## Senp5 – Sentrin-specific protease 5 in Mus musculus [Q6NXL6]

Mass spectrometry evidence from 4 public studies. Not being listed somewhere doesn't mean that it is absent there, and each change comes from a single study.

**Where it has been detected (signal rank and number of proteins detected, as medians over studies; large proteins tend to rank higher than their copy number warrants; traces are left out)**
- mini-oocytes; rank 3700 of 6000 (1 study)
- B16-F10 cells; rank 5000 of 7400 (1 study)

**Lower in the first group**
- splenic follicular B cells from mice, sorted and activated in culture with anti-IgM and IL-4 for 24 h; Myc knockout vs control: 3.9× (n=3)
- mouse embryonic fibroblasts and early iPSC colonies during reprogramming with Yamanaka factors; CYLD-deficient vs wild-type, day 3 of reprogramming: 2× (n=3)